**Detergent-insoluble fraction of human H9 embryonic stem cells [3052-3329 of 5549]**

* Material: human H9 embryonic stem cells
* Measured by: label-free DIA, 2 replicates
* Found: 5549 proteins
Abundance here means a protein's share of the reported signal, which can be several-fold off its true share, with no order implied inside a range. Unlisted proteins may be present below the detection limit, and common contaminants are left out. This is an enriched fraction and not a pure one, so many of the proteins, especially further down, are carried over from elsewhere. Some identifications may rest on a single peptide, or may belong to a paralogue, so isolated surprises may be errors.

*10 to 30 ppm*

| gene | accession | known location |
| --- | --- | --- |
| ACOX1 | Q15067 | peroxisome |
| ACTR10 | Q9NZ32 | cytoplasm and cytoskeleton |
| ACTR3B | Q9P1U1 | cytoplasm and cytoskeleton |
| AHCYL1 | O43865 | endoplasmic reticulum and cytoplasm |
| AIDA | Q96BJ3 |  |
| AK3 | Q9UIJ7 | mitochondrion |
| AKR1E2 | Q96JD6 | cytoplasm |
| AKT1S1 | Q96B36 | cytoplasm and cytosol |
| ALDH6A1 | Q02252 | mitochondrion |
| ALG5 | Q9Y673 | endoplasmic reticulum |
| ANAPC4 | Q9UJX5 | nucleus |
| ANKRD28 | O15084 | nucleus and nucleoplasm |
| AP1S2 | P56377 | Golgi and cytoplasmic vesicle membrane |
| AP2A2 | O94973 | cell membrane and membrane |
| AP2S1 | P53680 | cell membrane and membrane |
| ARFIP1 | P53367 | Golgi |
| ARHGAP11A | Q6P4F7 | nucleus |
| ARHGAP19 | Q14CB8 | nucleus |
| ARL3 | P36405 | Golgi and cytoplasm |
| ARL8A | Q96BM9 | late endosome membrane and lysosome |
| ARMCX3 | Q9UH62 | mitochondrion and cytoplasm |
| ASAP3 | Q8TDY4 | cytoplasm |
| ATAD1 | Q8NBU5 | mitochondrion and peroxisome |
| ATP6AP1 | Q15904 | endoplasmic reticulum and cytoplasmic vesicle |
| ATP6V1F | Q16864 | cytoplasmic vesicle and secretory vesicle |
| BCL7A | Q4VC05 |  |
| BCL7C | Q8WUZ0 |  |
| BICRA | Q9NZM4 | nucleus |
| BMP2K | Q9NSY1 | nucleus |
| BNIP1 | Q12981 | endoplasmic reticulum and mitochondrion |
| C1orf198 | Q9H425 | cytoplasm |
| C6orf132 | Q5T0Z8 |  |
| CACNA2D1 | P54289 | membrane and cell membrane |
| CARS1 | P49589 | cytoplasm |
| CASK | O14936 | nucleus and cytoplasm |
| CASP6 | P55212 | cytoplasm and nucleus |
| CDC27 | P30260 | nucleus and cytoplasm |
| CDC42EP2 | O14613 | endomembrane system and cytoplasm |
| CDK18 | Q07002 |  |
| CDK5RAP3 | Q96JB5 | endoplasmic reticulum and cytoplasm |
| CDK7 | P50613 | nucleus and cytoplasm |
| CENPT | Q96BT3 | nucleus and chromosome |
| CERS1 | P27544 | endoplasmic reticulum |
| CERT1 | Q9Y5P4 | cytoplasm and Golgi |
| CFDP1 | Q9UEE9 | chromosome and centromere |
| CGGBP1 | Q9UFW8 | nucleus |
| CHID1 | Q9BWS9 | secreted and lysosome |
| CHMP7 | Q8WUX9 | cytoplasm and nucleus |
| CKAP2L | Q8IYA6 | cytoplasm and cytoskeleton |
| CLASP2 | O75122 | cytoplasm and cytoskeleton |
| CLASRP | Q8N2M8 | nucleus |
| CLDN12 | P56749 | cell junction and tight junction |
| CLK2 | P49760 | nucleus |
| CLK3 | P49761 | nucleus and cytoplasm |
| CLPTM1L | Q96KA5 | endoplasmic reticulum |
| CMIP | Q8IY22 | nucleus and cytoplasm |
| CNOT3 | O75175 | cytoplasm and nucleus |
| COBL | O75128 | cell membrane and cytoplasm |
| COQ3 | Q9NZJ6 | mitochondrion |
| CRACD | Q6ZU35 | cytoplasm and cytosol |
| CRK | P46108 | cytoplasm and cell membrane |
| CSNK1A1 | P48729 | cytoplasm and cytoskeleton |
| CTTNBP2NL | Q9P2B4 | cell projection and lamellipodium |
| DDAH1 | O94760 |  |
| DIS3 | Q9Y2L1 | cytoplasm and nucleus |
| DLG5 | Q8TDM6 | cell junction and cell membrane |
| DNAJB12 | Q9NXW2 | endoplasmic reticulum and nucleus |
| DOCK6 | Q96HP0 | cytoplasm and perinuclear region |
| DOHH | Q9BU89 |  |
| DUS3L | Q96G46 |  |
| DVL2 | O14641 | cell membrane and cytoplasm |
| EHD2 | Q9NZN4 | cell membrane and membrane |
| EIF1 | P41567 | cytoplasm |
| EIF1AD | Q8N9N8 | nucleus |
| EIF2AK2 | P19525 | cytoplasm and nucleus |
| EIF2AK4 | Q9P2K8 | cytoplasm |
| EIF2B5 | Q13144 | cytoplasm and cytosol |
| ELP3 | Q9H9T3 | cytoplasm and nucleus |
| EMSY | Q7Z589 | nucleus |
| EPC1 | Q9H2F5 | nucleus and cytoplasm |
| ERBIN | Q96RT1 | cell junction and hemidesmosome |
| EXOC1 | Q9NV70 | midbody and midbody ring |
| EXOSC5 | Q9NQT4 | nucleus and nucleolus |
| EXTL2 | Q9UBQ6 | endoplasmic reticulum and secreted |
| FAF2 | Q96CS3 | cytoplasm and lipid droplet |
| FAH | P16930 |  |
| FAM118B | Q9BPY3 | nucleus and cajal body |
| FBXO30 | Q8TB52 |  |
| FKBP5 | Q13451 | cytoplasm and nucleus |
| FLYWCH2 | Q96CP2 |  |
| FOXN3 | O00409 | nucleus |
| FOXO1 | Q12778 | cytoplasm and nucleus |
| FRAS1 | Q86XX4 | cell membrane |
| FTH1 | P02794 | cytoplasm and lysosome |
| GEMIN4 | P57678 | cytoplasm and nucleus |
| GEMIN8 | Q9NWZ8 | nucleus and gem |
| GGCT | O75223 |  |
| GID8 | Q9NWU2 | cytoplasm and nucleus |
| GINS4 | Q9BRT9 | nucleus and chromosome |
| GIT1 | Q9Y2X7 | cytoplasm and synapse |
| GLMN | Q92990 |  |
| GNA14 | O95837 |  |
| GRB10 | Q13322 | cytoplasm |
| GSK3A | P49840 |  |
| GTF2E2 | P29084 | nucleus |
| GUSB | P08236 | lysosome |
| HAPLN3 | Q96S86 | secreted and extracellular space |
| HMGN3 | Q15651 | nucleus |
| HS2ST1 | Q7LGA3 | Golgi |
| HTRA1 | Q92743 | cell membrane and secreted |
| HYPK | Q9NX55 | nucleus and cytoplasm |
| IFITM3 | Q01628 | cell membrane and late endosome membrane |
| INTS12 | Q96CB8 | nucleus |
| IPO8 | O15397 | cytoplasm and nucleus |
| IQGAP2 | Q13576 |  |
| ISCA2 | Q86U28 | mitochondrion |
| KAT6B | Q8WYB5 | nucleus |
| KDM3B | Q7LBC6 | nucleus |
| KDM5A | P29375 | nucleus and nucleolus |
| KIF14 | Q15058 | nucleus and cytoplasm |
| KIN | O60870 | nucleus and cytoplasm |
| KLC1 | Q07866 | cell projection and growth cone |
| KMT2D | O14686 | nucleus |
| LARP7 | Q4G0J3 | nucleus and nucleoplasm |
| LENG1 | Q96BZ8 |  |
| LIMK1 | P53667 | cytoplasm and nucleus |
| LMAN2 | Q12907 | endoplasmic reticulum and Golgi |
| LPP | Q93052 | nucleus and cytoplasm |
| LRBA | P50851 | cell membrane and endoplasmic reticulum |
| LRCH4 | O75427 | cell membrane |
| LRIF1 | Q5T3J3 | chromosome and nucleus |
| MAGED1 | Q9Y5V3 | cytoplasm and cell membrane |
| MCM3AP | O60318 | nucleus and nuclear pore complex |
| MED16 | Q9Y2X0 | nucleus |
| MED19 | A0JLT2 | nucleus |
| MED22 | Q15528 | nucleus |
| MGAT1 | P26572 | Golgi and cytoplasm |
| MID1 | O15344 | cytoplasm and cytoskeleton |
| MIEF1 | L0R8F8 | mitochondrion |
| MPDZ | O75970 | cell membrane and apical cell membrane |
| MRPL28 | Q13084 | mitochondrion |
| MSL2 | Q9HCI7 | nucleus and chromosome |
| MSL3 | Q8N5Y2 | nucleus |
| MTAP | Q13126 | cytoplasm and nucleus |
| MUL1 | Q969V5 | mitochondrion and peroxisome |
| MZT2B | Q6NZ67 | cytoplasm and cytoskeleton |
| NAXE | Q8NCW5 | mitochondrion and secreted |
| NBN | O60934 | nucleus and chromosome |
| NCOR1 | O75376 | nucleus |
| NDC80 | O14777 | nucleus and chromosome |
| NDUFS4 | O43181 | mitochondrion |
| NELFCD | Q8IXH7 | nucleus |
| NOTCH1 | P46531 | cell membrane and late endosome membrane |
| NOVA2 | Q9UNW9 | nucleus |
| NRBP1 | Q9UHY1 | cytoplasm and cell cortex |
| NRF1 | Q16656 | nucleus |
| NUDT10 | Q8NFP7 | cytoplasm |
| NUMBL | Q9Y6R0 | cytoplasm |
| OGG1 | O15527 | nucleus and nucleoplasm |
| OSBPL5 | Q9H0X9 | endoplasmic reticulum |
| OXCT1 | P55809 | mitochondrion |
| PACSIN2 | Q9UNF0 | cytoplasm and cytoskeleton |
| PALD1 | Q9ULE6 | cytoplasm and cytosol |
| PARG | Q86W56 | nucleus and cytoplasm |
| PAXIP1 | Q6ZW49 | nucleus and chromosome |
| PCCB | P05166 | mitochondrion |
| PDCD10 | Q9BUL8 | cytoplasm and Golgi |
| PDCD6 | O75340 | endoplasmic reticulum and cytoplasmic vesicle |
| PDK3 | Q15120 | mitochondrion |
| PDPR | Q8NCN5 | mitochondrion |
| PGLS | O95336 | cytoplasm |
| PIAS2 | O75928 | nucleus and pml body |
| PIP4P1 | Q86T03 | late endosome membrane and lysosome |
| PISD | Q9UG56 | mitochondrion and cytoplasm |
| PLIN3 | O60664 | lipid droplet and endosome membrane |
| PMVK | Q15126 | cytoplasm and cytosol |
| POLE3 | Q9NRF9 | nucleus |
| PPM1A | P35813 | nucleus and cytoplasm |
| PPP4R1 | Q8TF05 |  |
| PRKAA1 | Q13131 | cytoplasm and nucleus |
| PRKCA | P17252 | cytoplasm and cell membrane |
| PRKCD | Q05655 | cytoplasm and perinuclear region |
| PRKD2 | Q9BZL6 | cytoplasm and cell membrane |
| PRMT1 | Q99873 | nucleus and nucleoplasm |
| PRPF18 | Q99633 | nucleus |
| PRPS2 | P11908 |  |
| PSMA2 | P25787 | cytoplasm and nucleus |
| PSMA7 | O14818 | cytoplasm and nucleus |
| PSMB1 | P20618 | cytoplasm and nucleus |
| PSME3IP1 | Q9GZU8 | nucleus |
| PTPRF | P10586 | membrane |
| PWWP3A | Q2TAK8 | nucleus |
| PYCARD | Q9ULZ3 | cytoplasm and inflammasome |
| RAB34 | P0DI83 | nucleus and nucleolus |
| RAB6B | Q9NRW1 | Golgi and endoplasmic reticulum |
| RABGEF1 | Q9UJ41 | cytoplasm and early endosome |
| RABL3 | Q5HYI8 |  |
| RAPH1 | Q70E73 | cell membrane and cell projection |
| RBM26 | Q5T8P6 |  |
| RBP1 | P09455 | cytoplasm and lipid droplet |
| REEP5 | Q00765 | endoplasmic reticulum and sarcoplasmic reticulum membrane |
| RELCH | Q9P260 | recycling endosome and Golgi |
| REPS1 | Q96D71 | membrane and clathrin-coated pit |
| RERE | Q9P2R6 | nucleus |
| RIC8A | Q9NPQ8 | cytoplasm and cell cortex |
| RLF | Q13129 | nucleus |
| RNF126 | Q9BV68 | cytoplasm and nucleus |
| RNF220 | Q5VTB9 | cytoplasm and nucleus |
| RNF40 | O75150 | nucleus |
| RPAP1 | Q9BWH6 | nucleus |
| RRM1 | P23921 | cytoplasm |
| RTF1 | Q92541 | nucleus and nucleoplasm |
| SCAMP2 | O15127 | Golgi and recycling endosome membrane |
| SCAMP3 | O14828 | membrane |
| SCP2 | P22307 | peroxisome and cytoplasm |
| SEC24D | O94855 | cytoplasmic vesicle and copii-coated vesicle membrane |
| SGPL1 | O95470 | endoplasmic reticulum |
| SH3BGRL | O75368 | cytoplasm and cytosol |
| SHROOM3 | Q8TF72 | cell junction and adherens junction |
| SIRT5 | Q9NXA8 | mitochondrion and cytoplasm |
| SKI | P12755 | nucleus |
| SLC35A4 | L0R6Q1 | mitochondrion |
| SLC35E1 | Q96K37 | membrane |
| SLC4A1AP | Q9BWU0 | nucleus and cytoplasm |
| SLC4A2 | P04920 | apical cell membrane and basolateral cell membrane |
| SMG1 | Q96Q15 | nucleus and cytoplasm |
| SMG6 | Q86US8 | nucleus and nucleolus |
| SMIM12 | Q96EX1 | membrane |
| SNAPIN | O95295 | membrane and cytoplasm |
| SORL1 | Q92673 | Golgi and endosome membrane |
| SOX13 | Q9UN79 | nucleus and cytoplasm |
| SPICE1 | Q8N0Z3 | cytoplasm and cytoskeleton |
| SPOCK1 | Q08629 | secreted and extracellular space |
| SPTY2D1 | Q68D10 | nucleus and nucleolus |
| SQLE | Q14534 | microsome membrane and endoplasmic reticulum |
| SRC | P12931 | cell membrane and mitochondrion |
| STAMBP | O95630 | nucleus and membrane |
| STMN2 | Q93045 | cytoplasm and perinuclear region |
| STRIP1 | Q5VSL9 | cytoplasm |
| SUPT4H1 | P63272 | nucleus |
| SV2A | Q7L0J3 | presynapse and cytoplasmic vesicle |
| TAF12 | Q16514 | nucleus |
| TAF7 | Q15545 | nucleus |
| TBC1D17 | Q9HA65 | cytoplasmic vesicle and autophagosome |
| THOC6 | Q86W42 | nucleus |
| TM9SF4 | Q92544 | membrane and Golgi |
| TMEM177 | Q53S58 | mitochondrion |
| TNRC6B | Q9UPQ9 | cytoplasm and p-body |
| TOM1 | O60784 | cytoplasm and endosome membrane |
| TOMM5 | Q8N4H5 | mitochondrion |
| TPP1 | O14773 | lysosome and melanosome |
| TRABD | Q9H4I3 |  |
| TRAF4 | Q9BUZ4 | cytoplasm and nucleus |
| TRIM25 | Q14258 | cytoplasm and stress granule |
| TSTD1 | Q8NFU3 | cytoplasm and perinuclear region |
| TTI1 | O43156 | cytoplasm |
| TXN2 | Q99757 | mitochondrion |
| UBE2V1 | Q13404 | nucleus |
| UBFD1 | O14562 |  |
| UBXN7 | O94888 | nucleus |
| UFD1 | Q92890 | nucleus and cytoplasm |
| UFL1 | O94874 | endoplasmic reticulum and cytoplasm |
| URB2 | Q14146 | nucleus and nucleolus |
| USP28 | Q96RU2 | nucleus and nucleoplasm |
| VBP1 | P61758 | cytoplasm and nucleus |
| VWA5A | O00534 |  |
| WAPL | Q7Z5K2 | nucleus and chromosome |
| WBP4 | O75554 | nucleus |
| WEE1 | P30291 | nucleus |
| XRN1 | Q8IZH2 | cytoplasm |
| YEATS2 | Q9ULM3 | nucleus |
| YRDC | Q86U90 | cytoplasm and mitochondrion |
| YTHDF3 | Q7Z739 | cytoplasm and cytosol |
| ZBTB44 | Q8NCP5 | nucleus |
| ZC3H7A | Q8IWR0 | nucleus |
| ZNF121 | P58317 | nucleus |
| ZNF148 | Q9UQR1 | nucleus |
| ZNF22 | P17026 | nucleus |